Title: 5576478 (26S proteasome non-ATPase regulatory subunit 1) in Aedes aegypti [A0A1S4F345]

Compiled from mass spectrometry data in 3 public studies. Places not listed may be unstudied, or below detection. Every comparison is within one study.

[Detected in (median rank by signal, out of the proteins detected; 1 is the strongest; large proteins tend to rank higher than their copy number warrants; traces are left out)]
* testis (Aedes aegypti with Wolbachia pipientis) | no. 120 of 2400 (1 study)
* embryo (Aedes aegypti with Wolbachia pipientis) | no. 160 of 1000 (1 study)
* Aag-2 cells (Aedes aegypti with Chikungunya virus) | no. 290 of 1300 (1 study)
* Aag-2 cells | no. 320 of 1400 (1 study)
* larva | no. 390 of 860 (1 study)